# Nadk2, NAD kinase 2, mitochondrial in Mus musculus [Q8C5H8] (entries 1 to 172 of 344)

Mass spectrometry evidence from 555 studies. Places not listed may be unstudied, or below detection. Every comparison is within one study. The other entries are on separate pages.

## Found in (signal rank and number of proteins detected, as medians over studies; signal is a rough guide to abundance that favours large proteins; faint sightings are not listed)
* mini-oocytes	#450 of 6000 (1 study)
* muscle-tendon junction	#420 of 3400 (1 study)
* γδT17 cells	#570 of 6100 (1 study)
* cortical astrocytes	#610 of 6500 (1 study)
* hepatocytes	#570 of 3600 (6 studies, 300 to 1800)
* liver	#660 of 4500 (93 studies, middle half 550 to 850)
* germinal vesicle oocytes	#620 of 3800 (2 studies, 610 to 640)
* primary hepatocytes	#750 of 4900 (2 studies, 670 to 820)
* cortical cultures	#710 of 4200 (1 study)
* orthotopic ovarian tumor	#340 of 930 (1 study)
* ileum	#880 of 6100 (1 study)
* kidney tubules	#910 of 6100 (2 studies, 880 to 930)
* late 2-cell embryo	#850 of 5200 (2 studies, 830 to 870)
* frontal cortex	#880 of 5400 (2 studies, 140 to 1600)
* cortical cultures (Mus musculus with Human alphaherpesvirus 1)	#780 of 4100 (1 study)
* MII oocytes	#890 of 5200 (3 studies, 760 to 960)
* late 1-cell embryo	#900 of 5200 (2 studies, 840 to 950)
* full-grown oocytes	#720 of 3200 (2 studies, 630 to 800)
* suprachiasmatic nucleus	#500 of 1500 (1 study)
* oocytes	#800 of 3600 (5 studies, 520 to 1000)
* proximal colon	#1000 of 5900 (1 study)
* kidney	#970 of 5100 (27 studies, middle half 850 to 1100)
* dentate gyrus	#850 of 3800 (2 studies, 620 to 1100)
* distal colon	#1100 of 6000 (1 study)
* astrocytes	#1100 of 6800 (2 studies, 360 to 1900)
* neural retina	#1100 of 6200 (2 studies, 940 to 1300)
* intestinal organoids	#1000 of 5300 (2 studies, 560 to 1500)
* 1-cell embryo	#630 of 2000 (2 studies, 580 to 690)
* reticulocytes	#700 of 2500 (1 study)
* midbrain	#1000 of 5100 (1 study)
* morula	#710 of 2400 (4 studies, 570 to 980)
* 2-cell embryo	#620 of 1800 (2 studies, 500 to 750)
* cardiomyocytes	#930 of 3900 (2 studies, 790 to 1100)
* 8-cell embryo	#660 of 1900 (4 studies, 530 to 820)
* metaphase II oocytes	#630 of 1600 (1 study)
* right ventricle	#1100 of 4800 (4 studies, 1000 to 1800)
* oocytes and preimplantation embryos	#820 of 2600 (1 study)
* hematopoietic stem cells	#1200 of 4900 (2 studies, 820 to 1500)
* retina	#1000 of 3800 (14 studies, middle half 610 to 1200)
* 4-cell embryo	#700 of 1700 (4 studies, 520 to 760)
* muscle	#1000 of 3500 (1 study)
* spinal cord stem cell cultures	#1200 of 4900 (1 study)
* sperm	#1100 of 4200 (3 studies, 950 to 1200)
* forebrain	#1600 of 7600 (1 study)
* MH22a cells	#1400 of 6300 (1 study)
* thalamus	#1700 of 8800 (1 study)
* cerebellum	#1400 of 5700 (8 studies, middle half 1100 to 2100)
* left ventricle	#1300 of 4800 (5 studies, 1000 to 1800)
* blastocyst	#1200 of 4300 (4 studies, 790 to 1400)
* right atrium	#1400 of 5500 (2 studies, 1400 to 1500)
* skeletal muscle fibers	#830 of 1800 (1 study)
* left atrium	#1400 of 5300 (2 studies)
* brown adipose tissue	#1300 of 4500 (10 studies, middle half 1100 to 1600)
* NSC-34 cells	#1600 of 6300 (1 study)
* Hepa 1-6 cells	#1800 of 7800 (1 study)
* reprogrammed hepatocytes	#1200 of 3800 (1 study)
* hypothalamus	#1600 of 6000 (7 studies, 970 to 2600)
* cardiac outflow tract	#1600 of 6200 (1 study)
* heart infarct border zone	#1100 of 2900 (1 study)
* spermatogonia	#1600 of 5900 (2 studies, 1400 to 1900)
* brain endothelial cells	#1500 of 4900 (4 studies, 1200 to 1600)
* intestinal epithelial cells	#1800 of 7300 (1 study)
* N9 microglia	#1700 of 6300 (1 study)
* olfactory bulb	#1500 of 4800 (2 studies)
* heart	#1400 of 4200 (28 studies, middle half 1100 to 1800)
* kidney cortex	#910 of 1700 (2 studies, 630 to 1200)
* heart left ventricle	#1300 of 3500 (4 studies, 900 to 1900)
* ventral tegmental area	#1300 of 3200 (1 study)
* embryo	#1600 of 5400 (2 studies, 870 to 2400)
* spinal cord	#1300 of 3400 (4 studies, 1200 to 2300)
* cerebral cortex	#1900 of 6500 (10 studies, middle half 1700 to 2700)
* alveolar type 2 cells	#1400 of 3700 (1 study)
* splenic red pulp macrophages	#1900 of 6400 (1 study)
* hippocampus	#1600 of 4300 (36 studies, middle half 1200 to 1800)
* nucleus accumbens	#1800 of 5400 (1 study)
* cortical GFP-negative cells	#1700 of 4700 (1 study)
* preCFU-E bone marrow progenitors	#1700 of 4400 (1 study)
* lung neutrophils	#1600 of 4200 (1 study)
* KPK cells	#1500 of 3700 (1 study)
* brain	#1800 of 5200 (38 studies, middle half 1500 to 2300)
* mixed forebrain culture	#1500 of 3300 (1 study)
* blood progenitor cells	#2400 of 8300 (1 study)
* pancreatic epithelial cells	#1900 of 5400 (1 study)
* Th17 cells	#2100 of 6000 (1 study)
* fibroblasts	#2100 of 6400 (2 studies, 1300 to 2900)
* striatum	#2000 of 5700 (7 studies, 1300 to 2600)
* colon epithelium (Mus musculus with Citrobacter rodentium)	#2100 of 6300 (1 study)
* small intestine epithelium	#1700 of 4200 (2 studies, 1700 to 1800)
* cortico-hippocampal neurons	#1700 of 3800 (1 study)
* jejunum	#2300 of 6700 (2 studies, 2200 to 2400)
* lens fiber cells	#1300 of 2300 (1 study)
* preMegE bone marrow progenitors	#1800 of 4200 (1 study)
* blood myeloid cells	#2200 of 6000 (1 study)
* bone marrow inflammatory monocytes	#2300 of 6700 (1 study)
* colon epithelial cells	#2300 of 6800 (3 studies, 1800 to 2500)
* ovary	#2300 of 6900 (2 studies, 1700 to 2900)
* head	#2100 of 5800 (1 study)
* spleen	#2500 of 7800 (8 studies, middle half 2300 to 3400)
* neural stem cells	#1800 of 4000 (3 studies, 480 to 4200)
* diaphragm	#2300 of 6100 (1 study)
* ML-1 cells	#2400 of 7000 (1 study)
* glomerulus	#2100 of 5100 (2 studies, 1500 to 2700)
* hippocampal neurons	#2600 of 7300 (2 studies, 2000 to 3100)
* dentate gyrus granule cell layer	#1800 of 3700 (1 study)
* Paneth cells	#2000 of 4600 (1 study)
* posterior presomitic mesoderm	#2600 of 7400 (1 study)
* corpus callosum	#2100 of 5100 (2 studies, 2100 to 2200)
* 3T3-L1 adipocytes	#1400 of 2200 (1 study)
* somites	#2600 of 7500 (1 study)
* anterior presomitic mesoderm	#2600 of 7500 (1 study)
* microglia	#2400 of 6100 (8 studies, middle half 2200 to 2800)
* subcutaneous adipose tissue	#2800 of 8700 (1 study)
* prefrontal cortex	#2300 of 5600 (4 studies, 1800 to 3200)
* pancreatic cancer cells	#2600 of 7100 (1 study)
* hippocampal CA pyramidal cell layer	#1900 of 3800 (1 study)
* IMG microglial cells	#2800 of 7700 (2 studies, 2400 to 3100)
* LLC cells	#2300 of 5500 (1 study)
* gastruloids	#2300 of 5000 (1 study)
* mIMCD-3 cells	#2300 of 5100 (2 studies, 1600 to 2900)
* cultured hippocampal neurons	#2100 of 4400 (1 study)
* Paneth cells (Mus musculus with Salmonella enterica)	#2200 of 4600 (1 study)
* leukemia stem cells	#2500 of 6100 (2 studies, 1700 to 3300)
* pancreas	#2800 of 7400 (2 studies)
* quadriceps muscle	#2200 of 4700 (2 studies, 1700 to 2700)
* BV-2 cells	#2400 of 5300 (2 studies, 1300 to 3400)
* intestine	#2900 of 7600 (3 studies, 1100 to 4000)
* testis	#2800 of 7200 (5 studies, 2200 to 4400)
* adipose tissue	#2700 of 6500 (1 study)
* naive CD4+ T cells	#2100 of 4200 (2 studies, 1800 to 2500)
* soleus muscle	#2300 of 4800 (5 studies, 1600 to 2600)
* MIN6 cells	#3000 of 8300 (1 study)
* cortex	#1900 of 3400 (2 studies, 1500 to 2400)
* E0771 cells	#2600 of 6000 (1 study)
* inhibitory forebrain neurons	#2100 of 3800 (1 study)
* visceral adipose tissue	#3200 of 8700 (1 study)
* lung adenocarcinoma cells	#2500 of 5500 (1 study)
* thoracic aorta	#3100 of 7900 (1 study)
* bone marrow	#2700 of 6200 (3 studies, 1400 to 4100)
* retinal progenitor cells	#2400 of 4700 (1 study)
* neuroblastoma tumor	#3100 of 8200 (2 studies, 2300 to 4000)
* induced regulatory T cells	#2100 of 3800 (1 study)
* large intestine	#3000 of 7300 (1 study)
* B16-F10 cells	#3000 of 7400 (1 study)
* rectus femoris muscle	#1800 of 2700 (1 study)
* lung	#2800 of 6400 (12 studies, middle half 2100 to 3600)
* lung tumor	#2600 of 5500 (1 study)
* lymph node T cells	#3000 of 7000 (1 study)
* kidney glomerulus	#3300 of 8800 (1 study)
* epididymal white adipose tissue	#2800 of 6200 (3 studies, 2200 to 4200)
* spinal cord macrophages	#3300 of 8400 (1 study)
* glomeruli	#3500 of 9700 (1 study)
* hematopoietic progenitor cells	#2900 of 6600 (1 study)
* embryonic fibroblasts	#3000 of 6800 (12 studies, middle half 2300 to 3900)
* stomach	#3200 of 7700 (3 studies, 2800 to 4100)
* colon (Mus musculus with Citrobacter rodentium)	#2500 of 4700 (1 study)
* NIH-3T3 cells	#2800 of 5700 (5 studies, 1100 to 4400)
* bone marrow neutrophils	#2400 of 4100 (2 studies, 2200 to 2500)
* Ba/F3 cells	#2700 of 5300 (2 studies, 2400 to 3000)
* lineage-negative bone marrow cells	#2300 of 4000 (1 study)
* brainstem	#2100 of 3300 (1 study)
* subcutaneous white adipose tissue	#3100 of 7100 (2 studies, 3100 to 3200)
* cancer-associated fibroblasts	#2800 of 5500 (1 study)
* gonadal adipose tissue	#3000 of 6400 (1 study)
* KP-1 cells	#2300 of 3600 (1 study)
* hepatoma cells	#3500 of 8600 (1 study)
* spleen B cells	#2900 of 5900 (2 studies, 2800 to 3000)
* cortical neurons	#3000 of 6000 (5 studies, 2100 to 5900)
* skeletal muscle	#2500 of 4200 (6 studies, 140 to 4400)
* peritoneal macrophages	#3200 of 6800 (1 study)
* pancreatic islets	#3300 of 7200 (4 studies, 3000 to 4300)
* colon	#3000 of 6100 (6 studies, 1000 to 4300)
* forebrain excitatory neurons	#2600 of 4700 (1 study)